**Homo sapiens TES, Testin (entries 1 to 245 of 982)**

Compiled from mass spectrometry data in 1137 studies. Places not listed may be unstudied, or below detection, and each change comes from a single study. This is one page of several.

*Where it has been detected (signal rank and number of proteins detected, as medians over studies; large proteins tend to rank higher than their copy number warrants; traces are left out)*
- HCCLM3 cells — #73 of 5800 (1 study)
- RC-K8 cells — #160 of 7800 (1 study)
- urothelial cells (Homo sapiens with BK polyomavirus) — #170 of 7500 (1 study)
- urothelial cells — #180 of 7500 (1 study)
- colon submucosa/wall — #120 of 3000 (1 study)
- CD4+CCR6+ T cells — #170 of 5000 (1 study)
- naive T cells — #190 of 5400 (1 study)
- memory T cells — #220 of 5500 (1 study)
- low-grade serous ovarian carcinoma cell lines — #230 of 5500 (1 study)
- HaCaT cells (Homo sapiens with Human alphaherpesvirus 1) — #240 of 5800 (1 study)
- CD3+ T cells — #180 of 3100 (1 study)
- luminal progenitor cells — #250 of 5800 (1 study)
- KMS-34 cells — #220 of 4700 (1 study)
- SW480 and SW620 cells — #200 of 3700 (1 study)
- amnion — #160 of 2100 (1 study)
- SNU-C5 cells — #300 of 8000 (1 study)
- OE33 cells — #230 of 4600 (2 studies, 190 to 280)
- MKN45 cells — #170 of 2400 (1 study)
- infrarenal aorta — #170 of 2300 (1 study)
- conventional CD4+ T cells — #190 of 3000 (1 study)
- SNU-C5 cells (Homo sapiens with Escherichia coli) — #340 of 9100 (1 study)
- ovarian clear cell carcinoma cells — #280 of 6100 (1 study)
- tumor — #280 of 6200 (1 study)
- synovial membrane — #300 of 7000 (1 study)
- renal proximal tubular epithelial cells (Homo sapiens with BK polyomavirus) — #320 of 7500 (1 study)
- renal proximal tubular epithelial cells — #320 of 7500 (1 study)
- thoracic aorta — #310 of 6800 (1 study)
- HFFF2 cells — #320 of 6700 (1 study)
- umbilical cord blood — #180 of 2200 (1 study)
- EBC-1 cells — #290 of 5000 (2 studies, 120 to 460)
- femoral artery — #250 of 3600 (1 study)
- Hep3B2.1-7 cells — #350 of 6600 (1 study)
- mesangial cells — #370 of 6800 (1 study)
- regulatory T cells — #250 of 3100 (1 study)
- MCF7 and T47D cells — #400 of 7400 (1 study)
- osteoblasts — #390 of 7100 (1 study)
- pancreatic duct-like organoids — #340 of 5200 (2 studies, 180 to 500)
- NCI-H1568 cells — #420 of 7200 (1 study)
- LS180 cells — #540 of 11000 (1 study)
- kidney tubular epithelial cells — #500 of 9200 (1 study)
- ARPE-19 cells — #420 of 6600 (2 studies, 370 to 470)
- B cells — #290 of 2900 (3 studies, 64 to 830)
- LS1034 cells — #480 of 7900 (1 study)
- HPAC cells — #270 of 2400 (3 studies, 250 to 340)
- HFFF2 cells (Homo sapiens with Human betaherpesvirus 5) — #460 of 6800 (1 study)
- naive B cells — #320 of 3300 (2 studies, 260 to 380)
- retinal pigment epithelium — #480 of 7100 (1 study)
- AsPC-1 cells — #360 of 4000 (3 studies, 330 to 780)
- SK-BR-3 cells — #430 of 5600 (3 studies, 350 to 840)
- Panc 10.05 cells — #430 of 5500 (1 study)
- placenta barrier model — #510 of 7000 (1 study)
- KM12C cells — #510 of 6800 (1 study)
- OCI-Ly1 cells — #550 of 7900 (1 study)
- A549 cells (Homo sapiens with Simian adenovirus Y25 with Severe acute respiratory syndrome coronavirus 2) — #500 of 6400 (1 study)
- N/TERT keratinocytes — #440 of 4700 (1 study)
- NCI-H929 cells — #600 of 8500 (1 study)
- bronchoalveolar lavage fluid — #340 of 2800 (2 studies, 150 to 530)
- A-498 cells — #480 of 5300 (2 studies, 410 to 540)
- BxPC-3 cells — #320 of 2400 (1 study)
- CD34+ hematopoietic stem/progenitor cells — #560 of 7000 (1 study)
- K029A cells — #550 of 6600 (1 study)
- WM239A cells — #590 of 7200 (1 study)
- SNU-387 cells — #560 of 6300 (2 studies, 500 to 610)
- umbilical artery — #160 of 500 (1 study)
- ABC-1 cells — #410 of 3300 (1 study)
- HSB-2 cells — #420 of 3300 (1 study)
- HK-2 cells (Homo sapiens with Severe acute respiratory syndrome coronavirus 2) — #480 of 4300 (1 study)
- H441 cells — #640 of 7600 (3 studies, 570 to 1100)
- OECM-1 cells — #600 of 6700 (1 study)
- KM12L4a cells — #560 of 5600 (1 study)
- NCI-H292 cells — #580 of 6000 (1 study)
- urinary bladder — #510 of 4600 (1 study)
- bronchial epithelial cells (Homo sapiens with Severe acute respiratory syndrome-related coronavirus) — #560 of 5400 (1 study)
- pleura — #570 of 5500 (1 study)
- CFPAC-1 cells — #360 of 2200 (2 studies, 240 to 480)
- IGROV1 cells — #560 of 5200 (1 study)
- colorectal cancer organoids — #610 of 6200 (3 studies, 170 to 1400)
- thymus — #440 of 3100 (1 study)
- Capan-2 cells — #390 of 2400 (3 studies, 370 to 560)
- trophoblast stem cells — #570 of 5200 (2 studies, 390 to 750)
- keratinocytes — #510 of 4100 (6 studies, 220 to 1300)
- bronchial epithelial cells (Homo sapiens with Severe acute respiratory syndrome coronavirus 2) — #590 of 5400 (1 study)
- iPSC-derived retinal pigment epithelium — #710 of 7600 (1 study)
- OE19 cells — #470 of 3200 (1 study)
- MOLT-16 cells — #490 of 3400 (1 study)
- NCI-H1975 cells — #620 of 5500 (2 studies, 510 to 740)
- peripheral blood leukocytes — #540 of 4100 (1 study)
- KM12SM cells — #690 of 6700 (1 study)
- TEX cells — #700 of 6800 (1 study)
- intermediate monocytes — #540 of 4100 (1 study)
- Huh7 cells — #700 of 6900 (13 studies, middle half 610 to 1500)
- gastric cancer cell lines — #740 of 7500 (1 study)
- HPDE cells — #430 of 2500 (1 study)
- T cells — #540 of 3900 (6 studies, 240 to 990)
- CD8+ T cells — #420 of 2400 (4 studies, 190 to 880)
- colon — #570 of 4300 (8 studies, middle half 420 to 950)
- peripheral blood mononuclear cells — #670 of 5900 (5 studies, 250 to 850)
- colon cancer cells — #680 of 6100 (1 study)
- bone marrow plasma cells — #620 of 4900 (2 studies, 300 to 940)
- HaCaT cells — #440 of 2500 (9 studies, middle half 340 to 660)
- SW480 cells — #730 of 6700 (8 studies, middle half 520 to 960)
- mesenchymal stem cells — #710 of 6300 (3 studies, 430 to 920)
- mammary epithelial and breast cancer cell lines — #590 of 4300 (1 study)
- WM-266-4 cells — #450 of 2500 (1 study)
- SCC13 cells — #600 of 4400 (1 study)
- meibomian gland carcinoma cells — #560 of 3800 (1 study)
- RPTEC/TERT1 cells — #520 of 3300 (2 studies, 500 to 540)
- MFM223 and MDA-MB-231 cells — #760 of 6900 (1 study)
- SCaBER cells — #670 of 5400 (1 study)
- prostate cancer organoids — #780 of 7100 (1 study)
- MRC-5 cells (Homo sapiens with Simian adenovirus Y25 with Severe acute respiratory syndrome coronavirus 2) — #720 of 5900 (1 study)
- HFFF-TERT fibroblasts (Homo sapiens with Human betaherpesvirus 5) — #780 of 7000 (2 studies, 460 to 1100)
- KURAMOCHI cells — #670 of 5100 (1 study)
- H460 cells — #760 of 6500 (1 study)
- PEER cells — #550 of 3400 (1 study)
- bronchial epithelial cells — #570 of 3700 (3 studies, 520 to 990)
- HCT-15 cells — #730 of 5900 (2 studies, 450 to 1000)
- SiHa cells (Homo sapiens with Human papillomavirus type 16) — #600 of 3900 (1 study)
- HCT116 cells — #700 of 5300 (33 studies, middle half 560 to 950)
- ACHN cells — #570 of 3400 (1 study)
- cultured breast cell line — #810 of 6900 (1 study)
- stem cell-derived cardiomyocyte aggregates — #610 of 4000 (1 study)
- H4 neuroglioma cells — #580 of 3500 (1 study)
- SW620 cells — #800 of 6500 (5 studies, 320 to 1100)
- T2 cells — #680 of 4700 (1 study)
- induced regulatory T cells — #590 of 3500 (1 study)
- CD4+ T cells — #720 of 5200 (4 studies, 270 to 2500)
- fibroblasts (Homo sapiens with Murine respirovirus) — #860 of 7300 (1 study)
- HEK293A cells — #670 of 4400 (1 study)
- Flp-In 293 cells — #890 of 7700 (1 study)
- NCI-H838 cells — #570 of 3100 (1 study)
- cancer cell lines — #860 of 6900 (2 studies, 810 to 900)
- osteosarcoma cells — #870 of 7100 (1 study)
- A673 cells — #810 of 5900 (2 studies, 620 to 990)
- MM.1S cells — #790 of 5600 (8 studies, middle half 530 to 1200)
- ovarian tumor — #910 of 7300 (3 studies, 750 to 1100)
- ovarian carcinoma — #700 of 4400 (1 study)
- Caki-2 cells — #610 of 3300 (1 study)
- cervical squamous cell carcinoma cells — #850 of 6300 (1 study)
- monocyte-derived dendritic cells — #490 of 2100 (1 study)
- KGN cells — #680 of 4100 (3 studies, 260 to 980)
- CD8+ T cell clones — #570 of 2800 (1 study)
- bladder cancer cell lines — #750 of 4900 (1 study)
- mobilized peripheral blood CD34+ cells — #1000 of 8300 (1 study)
- PC-3 and PC-3M cells — #560 of 2600 (1 study)
- nasal mucosa — #700 of 4000 (1 study)
- pancreatic tumor — #800 of 5100 (4 studies, 530 to 1300)
- NCI-H2030 cells — #900 of 6500 (2 studies, 720 to 1100)
- differentiated SH-SY5Y cells — #410 of 1300 (1 study)
- carotid atherosclerotic plaque — #620 of 3000 (2 studies, 260 to 980)
- intestinal organoid monolayers (Homo sapiens with microbial community) — #900 of 6300 (1 study)
- HPAF-II cells — #700 of 3800 (2 studies, 440 to 960)
- CD8+ CAR-T cells — #910 of 6400 (1 study)
- testis — #860 of 5700 (1 study)
- SW48 cells — #670 of 3400 (1 study)
- RD cells — #1000 of 7700 (2 studies, 760 to 1300)
- SK-MEL-28 cells — #960 of 7000 (2 studies, 610 to 1300)
- PC-3 cells — #880 of 5800 (10 studies, middle half 700 to 1300)
- AGS cells — #840 of 5300 (3 studies, 740 to 940)
- LS174T cells — #800 of 4700 (2 studies, 790 to 800)
- myoblasts — #670 of 3400 (1 study)
- RD cells (Homo sapiens with Enterovirus A71) — #600 of 2600 (1 study)
- CD4+ CAR-T cells — #840 of 5100 (1 study)
- breast — #900 of 5900 (3 studies, 710 to 1100)
- OKF6/TERT1 cells — #760 of 4100 (1 study)
- Ewing sarcoma xenograft tumors (Homo sapiens with Mus musculus) — #880 of 5600 (1 study)
- colon mucosa — #720 of 3700 (4 studies, 570 to 830)
- Huh7 cells (Homo sapiens with Poliovirus) — #500 of 1800 (1 study)
- epidermis of skin equivalent — #720 of 3700 (1 study)
- HUVEC-CS cells — #910 of 5900 (1 study)
- RCC4 cells — #950 of 6300 (1 study)
- SH-SY5Y cells — #1000 of 7100 (16 studies, middle half 670 to 1400)
- HEK293 Flp-In cells — #1100 of 8400 (1 study)
- Panc-1 cells — #890 of 5600 (8 studies, middle half 570 to 1200)
- Caco-2 cells (Homo sapiens with Severe acute respiratory syndrome coronavirus 2) — #850 of 5100 (4 studies, 520 to 1300)
- maternal-fetal contact region — #420 of 1200 (1 study)
- SUIT-2 cells — #580 of 2300 (2 studies, 500 to 650)
- Huh7 cells (Homo sapiens with Zika virus) — #510 of 1800 (1 study)
- blood outgrowth endothelial cells — #1100 of 8300 (1 study)
- activated CD4+ T cells — #710 of 3400 (1 study)
- myoblasts (Homo sapiens with Zika virus) — #690 of 3300 (1 study)
- alveolar type 2 epithelial cells — #620 of 2600 (1 study)
- endothelial colony forming cells — #1100 of 8300 (1 study)
- pancreatic cancer cell lines — #720 of 3500 (1 study)
- liver endothelial cells — #1100 of 8400 (1 study)
- Hs 766T cells — #600 of 2400 (2 studies, 510 to 690)
- pancreatic stellate cells — #800 of 4200 (1 study)
- metastatic tumor — #560 of 2100 (1 study)
- cardiac fibroblasts — #700 of 3200 (2 studies, 690 to 700)
- seminal vesicle — #530 of 1800 (1 study)
- choroid plexus organoids — #980 of 6300 (1 study)
- skin fibroblasts — #810 of 4300 (6 studies, 680 to 2400)
- BeWo b30 cells — #780 of 4000 (1 study)
- OPM-2 cells — #1100 of 8100 (1 study)
- lung — #720 of 3400 (9 studies, middle half 620 to 1100)
- A549-hACE2 cells (Homo sapiens with Severe acute respiratory syndrome coronavirus 2) — #1000 of 6700 (1 study)
- liver metastasis — #1000 of 7000 (1 study)
- AML blasts — #940 of 5800 (2 studies, 940 to 950)
- MDA-MB-231 cells — #820 of 4300 (36 studies, middle half 650 to 1300)
- A549-hACE2 cells — #1000 of 6700 (1 study)
- HT-29 cells — #1100 of 7100 (6 studies, 270 to 1600)
- DLD-1 cells — #820 of 4200 (8 studies, middle half 760 to 1000)
- SW1990 cells — #1100 of 7000 (1 study)
- ascending colon — #600 of 2300 (1 study)
- EGI-1 cells — #970 of 5800 (1 study)
- melanoma — #1100 of 7300 (3 studies, 580 to 2500)
- granulosa cells — #800 of 4000 (4 studies, 580 to 1500)
- RPMI-8226 cells — #890 of 4900 (3 studies, 450 to 1700)
- honeycomb cyst airway — #760 of 3500 (1 study)
- patient-derived tumoroids — #1000 of 6600 (1 study)
- T24 cells — #960 of 5700 (3 studies, 900 to 1200)
- SKOV3-IP1 cells — #1000 of 6300 (1 study)
- urothelial tumoroids — #790 of 3800 (1 study)
- metastatic pancreatic ductal adenocarcinoma tumor — #1100 of 7000 (1 study)
- Hs68 cells — #440 of 1200 (1 study)
- SW1463 cells — #1200 of 8600 (1 study)
- skeletal muscle myotubes — #760 of 3400 (2 studies, 410 to 1100)
- monocytes — #700 of 2900 (4 studies, 380 to 820)
- COR-L24 cells — #1200 of 8500 (1 study)
- ileum — #770 of 3500 (1 study)
- iPSC-derived microglia — #1000 of 6500 (3 studies, 880 to 1900)
- appendix — #580 of 2000 (1 study)
- QH cells — #780 of 3500 (1 study)
- DU145 cells — #1000 of 6200 (2 studies, 230 to 1800)
- BT-474 cells — #1000 of 5800 (4 studies, 720 to 1300)
- JHOC-5 cells — #1100 of 6900 (2 studies, 840 to 1300)
- LM2 cells — #1100 of 7400 (1 study)
- Calu-3 cells (Homo sapiens with Severe acute respiratory syndrome coronavirus 2) — #1100 of 7400 (4 studies, 420 to 2000)
- naive pluripotent stem cells — #870 of 4300 (1 study)
- H1792 cells — #710 of 2900 (1 study)
- trophectoderm-like cells — #1200 of 8600 (1 study)
- OVCAR-3 cells — #1100 of 7300 (3 studies, 1100 to 4800)
- hTERT RPE-1 cells — #1100 of 7100 (3 studies, 770 to 1300)
- colorectal tumor — #850 of 4000 (5 studies, 780 to 2700)
- leukemic stem/progenitor cells — #1200 of 7800 (1 study)
- skin-derived mast cells — #860 of 4100 (1 study)
- head and neck squamous cell carcinoma tumor — #1300 of 9200 (1 study)
- tear fluid — #700 of 2700 (6 studies, 380 to 1000)
- PL45 cells — #680 of 2500 (1 study)
- RS4;11 cells — #1000 of 5800 (1 study)
- colorectal adenoma — #980 of 5200 (2 studies, 770 to 1200)
- bone marrow mesenchymal stromal cells — #950 of 4800 (2 studies, 440 to 1500)
- spleen — #780 of 3200 (1 study)
- pericytes — #1100 of 6500 (1 study)
- urothelial tumor cells — #850 of 3700 (1 study)